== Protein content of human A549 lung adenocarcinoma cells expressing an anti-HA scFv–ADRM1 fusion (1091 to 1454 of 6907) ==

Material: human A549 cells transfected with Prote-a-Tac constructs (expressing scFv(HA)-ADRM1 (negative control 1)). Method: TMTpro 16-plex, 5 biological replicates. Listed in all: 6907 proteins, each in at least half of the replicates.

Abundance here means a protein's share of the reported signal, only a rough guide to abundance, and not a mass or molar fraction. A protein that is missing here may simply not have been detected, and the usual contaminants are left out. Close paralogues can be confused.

gene	description	amount (ppm)
USP39	Ubiquitin carboxyl-terminal hydrolase 39	210
DDX24	ATP-dependent RNA helicase DDX24	210
RPL22	Large ribosomal subunit protein eL22	210
HMGB3	High mobility group protein B3	210
ADNP	Activity-dependent neuroprotector homeobox protein	200
ACOT7	Cytosolic acyl coenzyme A thioester hydrolase	200
NMI	N-myc-interactor	200
PHGDH	D-3-phosphoglycerate dehydrogenase	200
SCFD1	Sec1 family domain-containing protein 1	200
G3BP2	Ras GTPase-activating protein-binding protein 2	200
TMX1	Thioredoxin-related transmembrane protein 1	200
AP1M1	AP-1 complex subunit mu-1	200
PRPF3	U4/U6 small nuclear ribonucleoprotein Prp3	200
HACD3	Very-long-chain (3R)-3-hydroxyacyl-CoA dehydratase 3	200
RRM2	Ribonucleoside-diphosphate reductase subunit M2	200
PRPSAP2	Phosphoribosyl pyrophosphate synthase-associated protein 2	200
PRKCA	Protein kinase C alpha type	200
MYO6	Unconventional myosin-VI	200
DAP3	Small ribosomal subunit protein mS29	200
UBA6	Ubiquitin-like modifier-activating enzyme 6	200
TRMT6	tRNA (adenine(58)-N(1))-methyltransferase non-catalytic subunit TRM6	200
PARP4	Protein mono-ADP-ribosyltransferase PARP4	200
GDI1	Rab GDP dissociation inhibitor alpha	200
HECTD1	E3 ubiquitin-protein ligase HECTD1	200
CDK12	Cyclin-dependent kinase 12	200
YES1	Tyrosine-protein kinase Yes	200
THOP1	Thimet oligopeptidase	200
NKRF	NF-kappa-B-repressing factor	200
PSMD5	26S proteasome non-ATPase regulatory subunit 5	200
NOL11	Nucleolar protein 11	200
NUFIP2	FMR1-interacting protein NUFIP2	200
EBNA1BP2	Probable rRNA-processing protein EBP2	200
PARP9	Protein mono-ADP-ribosyltransferase PARP9	200
SKP1	S-phase kinase-associated protein 1	200
EXOC7	Exocyst complex component 7	200
NRDC	Nardilysin	200
SEC61A1	Protein transport protein Sec61 subunit alpha isoform 1	200
CEP170	Centrosomal protein of 170 kDa	200
GRHPR	Glyoxylate reductase/hydroxypyruvate reductase	200
ELAC2	Zinc phosphodiesterase ELAC protein 2	200
HKDC1	Hexokinase HKDC1	200
PTPN12	Tyrosine-protein phosphatase non-receptor type 12	200
IPO4	Importin-4	200
ESD	S-formylglutathione hydrolase	200
WDR36	WD repeat-containing protein 36	200
GRPEL1	GrpE protein homolog 1, mitochondrial	200
PIR	Pirin	200
ANLN	Anillin	200
TRA2B	Transformer-2 protein homolog beta	200
AKAP9	A-kinase anchor protein 9	200
ANP32B	Acidic leucine-rich nuclear phosphoprotein 32 family member B	200
DST	Dystonin	200
ERLIN1	Erlin-1	200
FDPS	Farnesyl pyrophosphate synthase	200
PDS5B	Sister chromatid cohesion protein PDS5 homolog B	200
NOC3L	Nucleolar complex protein 3 homolog	200
PPP2R2A	Serine/threonine-protein phosphatase 2A 55 kDa regulatory subunit B alpha isoform	200
EIF3M	Eukaryotic translation initiation factor 3 subunit M	200
PLOD1	Procollagen-lysine,2-oxoglutarate 5-dioxygenase 1	200
PLOD3	Multifunctional procollagen lysine hydroxylase and glycosyltransferase LH3	200
VAT1	Synaptic vesicle membrane protein VAT-1 homolog	200
PC	Pyruvate carboxylase, mitochondrial	200
ABR	Active breakpoint cluster region-related protein	200
HMOX1	Heme oxygenase 1	200
SH3BGRL	Adapter SH3BGRL	200
APEH	Acylamino-acid-releasing enzyme	200
SF1	Splicing factor 1	200
MRPS27	Small ribosomal subunit protein mS27	200
TP53I3	Quinone oxidoreductase PIG3	200
TMSB4X	Thymosin beta-4	190
ZMPSTE24	CAAX prenyl protease 1 homolog	190
CENPF	Centromere protein F	190
GCLM	Glutamate--cysteine ligase regulatory subunit	190
RCN2	Reticulocalbin-2	190
LACTB2	Endoribonuclease LACTB2	190
PTPN1	Tyrosine-protein phosphatase non-receptor type 1	190
NDUFA9	NADH dehydrogenase [ubiquinone] 1 alpha subcomplex subunit 9, mitochondrial	190
WASHC4	WASH complex subunit 4	190
PSMD14	26S proteasome non-ATPase regulatory subunit 14	190
UBE2L3	Ubiquitin-conjugating enzyme E2 L3	190
BAX	Apoptosis regulator BAX	190
PTK2	Focal adhesion kinase 1	190
APOL2	Apolipoprotein L2	190
DNAAF5	Dynein axonemal assembly factor 5	190
TRMT10C	tRNA methyltransferase 10 homolog C	190
LIG1	DNA ligase 1	190
ARPC5	Actin-related protein 2/3 complex subunit 5	190
NEMF	Ribosome quality control complex subunit NEMF	190
RPL34	Large ribosomal subunit protein eL34	190
KDM3B	Lysine-specific demethylase 3B	190
TACC1	Transforming acidic coiled-coil-containing protein 1	190
TBRG4	FAST kinase domain-containing protein 4	190
HLTF	Helicase-like transcription factor	190
UQCRB	Cytochrome b-c1 complex subunit 7	190
OASL	2'-5'-oligoadenylate synthase-like protein	190
MRPS22	Small ribosomal subunit protein mS22	190
CMPK1	UMP-CMP kinase	190
EIF4H	Eukaryotic translation initiation factor 4H	190
PUM3	Pumilio homolog 3	190
VPS4A	Vacuolar protein sorting-associated protein 4A	190
WDR12	Ribosome biogenesis protein WDR12	190
RBBP7	Histone-binding protein RBBP7	190
VAPB	Vesicle-associated membrane protein-associated protein B/C	190
CEMIP2	Cell surface hyaluronidase CEMIP2	190
PGAM5	Serine/threonine-protein phosphatase PGAM5, mitochondrial	190
POLD1	DNA polymerase delta catalytic subunit	190
FMR1	Fragile X messenger ribonucleoprotein 1	190
USP24	Ubiquitin carboxyl-terminal hydrolase 24	190
ESF1	ESF1 homolog	190
OGFR	Opioid growth factor receptor	190
OAT	Ornithine aminotransferase, mitochondrial	190
CTNNB1	Catenin beta-1	190
EIF3I	Eukaryotic translation initiation factor 3 subunit I	190
TWF2	Twinfilin-2	190
ESYT2	Extended synaptotagmin-2	190
COLGALT1	Procollagen galactosyltransferase 1	190
CAMK2D	Calcium/calmodulin-dependent protein kinase type II subunit delta	190
LUZP1	Leucine zipper protein 1	190
LRRC40	Leucine-rich repeat-containing protein 40	190
SERPINB9	Serpin B9	190
PON2	Serum paraoxonase/arylesterase 2	190
MESD	LRP chaperone MESD	190
SNRPGP15	Putative small nuclear ribonucleoprotein G-like protein 15	190
BRIX1	Ribosome biogenesis protein BRX1 homolog	190
ADA	Adenosine deaminase	190
DOCK7	Dedicator of cytokinesis protein 7	190
GNL3	Guanine nucleotide-binding protein-like 3	190
AQR	RNA helicase aquarius	190
PFKL	ATP-dependent 6-phosphofructokinase, liver type	190
NDUFS2	NADH dehydrogenase [ubiquinone] iron-sulfur protein 2, mitochondrial	190
TPP2	Tripeptidyl-peptidase 2	190
PLS1	Plastin-1	190
HERC5	E3 ISG15--protein ligase HERC5	190
DBNL	Drebrin-like protein	190
LRPAP1	Alpha-2-macroglobulin receptor-associated protein	190
SRP9	Signal recognition particle 9 kDa protein	190
CCDC88A	Girdin	190
NUDT5	ADP-sugar pyrophosphatase	190
PMM2	Phosphomannomutase 2	180
FOXK1	Forkhead box protein K1	180
ATP13A1	Endoplasmic reticulum transmembrane helix translocase	180
AGFG1	Arf-GAP domain and FG repeat-containing protein 1	180
TWF1	Twinfilin-1	180
KIF13B	Kinesin-like protein KIF13B	180
CLTA	Clathrin light chain A	180
VASP	Vasodilator-stimulated phosphoprotein	180
BAZ1A	Bromodomain adjacent to zinc finger domain protein 1A	180
RAB1A	Ras-related protein Rab-1A	180
GALK1	Galactokinase	180
IDH2	Isocitrate dehydrogenase [NADP], mitochondrial	180
PFKM	ATP-dependent 6-phosphofructokinase, muscle type	180
CYP24A1	1,25-dihydroxyvitamin D(3) 24-hydroxylase, mitochondrial	180
CTNNBL1	Beta-catenin-like protein 1	180
PPP1CB	Serine/threonine-protein phosphatase PP1-beta catalytic subunit	180
IDH3B	Isocitrate dehydrogenase [NAD] subunit beta, mitochondrial	180
RAD21	Double-strand-break repair protein rad21 homolog	180
UBE2M	NEDD8-conjugating enzyme Ubc12	180
NOC2L	Nucleolar complex protein 2 homolog	180
RPS20	Small ribosomal subunit protein uS10	180
STAG2	Cohesin subunit SA-2	180
NDUFS3	NADH dehydrogenase [ubiquinone] iron-sulfur protein 3, mitochondrial	180
SLC12A2	Solute carrier family 12 member 2	180
IK	Protein Red	180
LUC7L3	Luc7-like protein 3	180
NUCB2	Nucleobindin-2	180
SEC23A	Protein transport protein Sec23A	180
PCMT1	Protein-L-isoaspartate(D-aspartate) O-methyltransferase	180
NUP188	Nucleoporin NUP188	180
PARD3	Partitioning defective 3 homolog	180
SNRPA1	U2 small nuclear ribonucleoprotein A'	180
STT3B	Dolichyl-diphosphooligosaccharide--protein glycosyltransferase subunit STT3B	180
LGALS3BP	Galectin-3-binding protein	180
IDH3A	Isocitrate dehydrogenase [NAD] subunit alpha, mitochondrial	180
TSR1	Pre-rRNA-processing protein TSR1 homolog	180
USP15	Ubiquitin carboxyl-terminal hydrolase 15	180
PHPT1	14 kDa phosphohistidine phosphatase	180
POLR1A	DNA-directed RNA polymerase I subunit RPA1	180
SPATS2L	SPATS2-like protein	180
NUP54	Nucleoporin p54	180
PML	Protein PML	180
YTHDC2	3'-5' RNA helicase YTHDC2	180
XPO5	Exportin-5	180
PAK2	Serine/threonine-protein kinase PAK 2	180
PPP2R5D	Serine/threonine-protein phosphatase 2A 56 kDa regulatory subunit delta isoform	180
TSN	Translin	180
PPP6R3	Serine/threonine-protein phosphatase 6 regulatory subunit 3	180
SAFB2	Scaffold attachment factor B2	180
ATL3	Atlastin-3	180
CDC42	Cell division control protein 42 homolog	180
EIF6	Eukaryotic translation initiation factor 6	180
RPL35	Large ribosomal subunit protein uL29	180
PIK3C2A	Phosphatidylinositol 4-phosphate 3-kinase C2 domain-containing subunit alpha	180
UFD1	Ubiquitin recognition factor in ER-associated degradation protein 1	180
SON	Protein SON	180
RO60	RNA-binding protein RO60	180
PRPF31	U4/U6 small nuclear ribonucleoprotein Prp31	180
SAP18	Histone deacetylase complex subunit SAP18	180
EIF4G3	Eukaryotic translation initiation factor 4 gamma 3	180
GTF2F1	General transcription factor IIF subunit 1	180
CKB	Creatine kinase B-type	180
SRSF2	Serine/arginine-rich splicing factor 2	180
GGT1	Glutathione hydrolase 1 proenzyme	180
DUT	Deoxyuridine 5'-triphosphate nucleotidohydrolase, mitochondrial	180
RBM4	RNA-binding protein 4	180
CYB5R3	NADH-cytochrome b5 reductase 3	180
DIS3	Exosome complex exonuclease RRP44	180
DDX54	ATP-dependent RNA helicase DDX54	180
ACOT2	Acyl-coenzyme A thioesterase 2, mitochondrial	180
CCDC93	Coiled-coil domain-containing protein 93	180
WBP11	WW domain-binding protein 11	170
WASHC5	WASH complex subunit 5	170
ANAPC1	Anaphase-promoting complex subunit 1	170
UFL1	E3 UFM1-protein ligase 1	170
UBE2N	Ubiquitin-conjugating enzyme E2 N	170
PPID	Peptidyl-prolyl cis-trans isomerase D	170
ALDH9A1	4-trimethylaminobutyraldehyde dehydrogenase	170
TMX3	Protein disulfide-isomerase TMX3	170
PITPNB	Phosphatidylinositol transfer protein beta isoform	170
USP8	Ubiquitin carboxyl-terminal hydrolase 8	170
PKN2	Serine/threonine-protein kinase N2	170
NSDHL	Sterol-4-alpha-carboxylate 3-dehydrogenase, decarboxylating	170
LNPEP	Leucyl-cystinyl aminopeptidase	170
CBX5	Chromobox protein homolog 5	170
EPHA2	Ephrin type-A receptor 2	170
ITSN2	Intersectin-2	170
MOGS	Mannosyl-oligosaccharide glucosidase	170
CARMIL1	F-actin-uncapping protein LRRC16A	170
SLC4A1AP	Kanadaptin	170
SUCLA2	Succinate--CoA ligase [ADP-forming] subunit beta, mitochondrial	170
EDF1	Endothelial differentiation-related factor 1	170
DOCK10	Dedicator of cytokinesis protein 10	170
GRIPAP1	GRIP1-associated protein 1	170
OSBP	Oxysterol-binding protein 1	170
PRKAA1	5'-AMP-activated protein kinase catalytic subunit alpha-1	170
ERCC6L	DNA excision repair protein ERCC-6-like	170
WDR3	WD repeat-containing protein 3	170
SLC1A5	Neutral amino acid transporter B(0)	170
DDX60L	Probable ATP-dependent RNA helicase DDX60-like	170
METAP2	Methionine aminopeptidase 2	170
NIPSNAP1	Protein NipSnap homolog 1	170
SRC	Proto-oncogene tyrosine-protein kinase Src	170
CIAPIN1	Anamorsin	170
NT5C2	Cytosolic purine 5'-nucleotidase	170
HEXIM1	Protein HEXIM1	170
CTBP2	C-terminal-binding protein 2	170
TXLNA	Alpha-taxilin	170
HMOX2	Heme oxygenase 2	170
SLIRP	SRA stem-loop-interacting RNA-binding protein, mitochondrial	170
RPL37	Large ribosomal subunit protein eL37	170
TBCD	Tubulin-specific chaperone D	170
HERC4	Probable E3 ubiquitin-protein ligase HERC4	170
WDR44	WD repeat-containing protein 44	170
MCCC2	Methylcrotonoyl-CoA carboxylase beta chain, mitochondrial	170
TARDBP	TAR DNA-binding protein 43	170
EHD4	EH domain-containing protein 4	170
BAG6	Large proline-rich protein BAG6	170
CMTR1	Cap-specific mRNA (nucleoside-2'-O-)-methyltransferase 1	170
AKAP13	A-kinase anchor protein 13	170
ARHGEF1	Rho guanine nucleotide exchange factor 1	170
GGH	Gamma-glutamyl hydrolase	170
ERGIC1	Endoplasmic reticulum-Golgi intermediate compartment protein 1	170
BCCIP	BRCA2 and CDKN1A-interacting protein	170
BLVRA	Biliverdin reductase A	170
GYG1	Glycogenin-1	170
MT-CO2	Cytochrome c oxidase subunit 2	170
TMEM43	Transmembrane protein 43	170
HLA-C	HLA class I histocompatibility antigen, C alpha chain	170
RBM8A	RNA-binding protein 8A	170
GPKOW	G-patch domain and KOW motifs-containing protein	170
WDR11	WD repeat-containing protein 11	170
ATP6V1C1	V-type proton ATPase subunit C 1	170
ACTL6A	Actin-like protein 6A	170
TPM3	Tropomyosin alpha-3 chain	170
ANKHD1	Ankyrin repeat and KH domain-containing protein 1	170
CCDC47	PAT complex subunit CCDC47	170
DNTTIP2	Deoxynucleotidyltransferase terminal-interacting protein 2	170
HEXA	Beta-hexosaminidase subunit alpha	170
BRD4	Bromodomain-containing protein 4	170
JPT2	Jupiter microtubule associated homolog 2	170
DECR1	2,4-dienoyl-CoA reductase [(3E)-enoyl-CoA-producing], mitochondrial	170
ZYX	Zyxin	170
CSTF2	Cleavage stimulation factor subunit 2	170
REEP5	Receptor expression-enhancing protein 5	170
RRAS	Ras-related protein R-Ras	170
DHX16	Pre-mRNA-splicing factor ATP-dependent RNA helicase DHX16	170
CSTF3	Cleavage stimulation factor subunit 3	170
UBQLN1	Ubiquilin-1	170
MRPS31	Small ribosomal subunit protein mS31	170
CHCHD3	MICOS complex subunit MIC19	170
NCOR2	Nuclear receptor corepressor 2	170
TRIP13	Pachytene checkpoint protein 2 homolog	170
PAPSS2	Bifunctional 3'-phosphoadenosine 5'-phosphosulfate synthase 2	170
KIF2A	Kinesin-like protein KIF2A	170
DDX10	Probable ATP-dependent RNA helicase DDX10	170
PALS2	Protein PALS2	170
TUBA4A	Tubulin alpha-4A chain	170
TRIM16	Tripartite motif-containing protein 16	170
USP47	Ubiquitin carboxyl-terminal hydrolase 47	170
MIA2	Melanoma inhibitory activity protein 2	170
ARFGEF1	Brefeldin A-inhibited guanine nucleotide-exchange protein 1	160
RBM27	RNA-binding protein 27	160
NIFK	MKI67 FHA domain-interacting nucleolar phosphoprotein	160
EIF1AY	Eukaryotic translation initiation factor 1A, Y-chromosomal	160
SRI	Sorcin	160
RBM10	RNA-binding protein 10	160
GNS	N-acetylglucosamine-6-sulfatase	160
NAA10	N-alpha-acetyltransferase 10	160
CPSF7	Cleavage and polyadenylation specificity factor subunit 7	160
CIP2A	Protein CIP2A	160
NOL10	Nucleolar protein 10	160
SNRPB2	U2 small nuclear ribonucleoprotein B''	160
PRKAR2A	cAMP-dependent protein kinase type II-alpha regulatory subunit	160
GNE	Bifunctional UDP-N-acetylglucosamine 2-epimerase/N-acetylmannosamine kinase	160
GAPVD1	GTPase-activating protein and VPS9 domain-containing protein 1	160
NF1	Neurofibromin	160
SPCS2	Signal peptidase complex subunit 2	160
NCBP1	Nuclear cap-binding protein subunit 1	160
ALDOC	Fructose-bisphosphate aldolase C	160
ABCF3	ATP-binding cassette sub-family F member 3	160
FKBP10	Peptidyl-prolyl cis-trans isomerase FKBP10	160
KIF21A	Kinesin-like protein KIF21A	160
TEX10	Testis-expressed protein 10	160
SCRN1	Secernin-1	160
JPT1	Jupiter microtubule associated homolog 1	160
TBL3	Transducin beta-like protein 3	160
ASAH1	Acid ceramidase	160
EWSR1	RNA-binding protein EWS	160
MAP2K2	Dual specificity mitogen-activated protein kinase kinase 2	160
RFC1	Replication factor C subunit 1	160
ARFGEF2	Brefeldin A-inhibited guanine nucleotide-exchange protein 2	160
CPT1A	Carnitine O-palmitoyltransferase 1, liver isoform	160
GBE1	1,4-alpha-glucan-branching enzyme	160
PCNP	PEST proteolytic signal-containing nuclear protein	160
PPP5C	Serine/threonine-protein phosphatase 5	160
DHX38	Pre-mRNA-splicing factor ATP-dependent RNA helicase PRP16	160
AFDN	Afadin	160
SARNP	SAP domain-containing ribonucleoprotein	160
POLDIP2	Polymerase delta-interacting protein 2	160
FAM50A	Protein FAM50A	160
SRPRA	Signal recognition particle receptor subunit alpha	160
FKBP9	Peptidyl-prolyl cis-trans isomerase FKBP9	160
PPP1R10	Serine/threonine-protein phosphatase 1 regulatory subunit 10	160
TSNAX	Translin-associated protein X	160
HBS1L	HBS1-like protein	160
SPTLC1	Serine palmitoyltransferase 1	160
RRP1	Ribosomal RNA processing protein 1 homolog A	160
SDF4	45 kDa calcium-binding protein	160
TECR	Very-long-chain enoyl-CoA reductase	160
PTCD3	Small ribosomal subunit protein mS39	160
TBK1	Serine/threonine-protein kinase TBK1	160
NAA25	N-alpha-acetyltransferase 25, NatB auxiliary subunit	160
PAFAH1B3	Platelet-activating factor acetylhydrolase IB subunit alpha1	160
OGT	UDP-N-acetylglucosamine--peptide N-acetylglucosaminyltransferase 110 kDa subunit	160
CLASP2	CLIP-associating protein 2	160
ERH	Enhancer of rudimentary homolog	160
TIMM50	Mitochondrial import inner membrane translocase subunit TIM50	160
SH3BGRL3	SH3 domain-binding glutamic acid-rich-like protein 3	160
RBM15	RNA-binding protein 15	160
MRTFB	Myocardin-related transcription factor B	160
UCHL5	Ubiquitin carboxyl-terminal hydrolase isozyme L5	160
PIN4	Peptidyl-prolyl cis-trans isomerase NIMA-interacting 4	160
GTF2F2	General transcription factor IIF subunit 2	160
RPL37A	Large ribosomal subunit protein eL43	160
PICALM	Phosphatidylinositol-binding clathrin assembly protein	160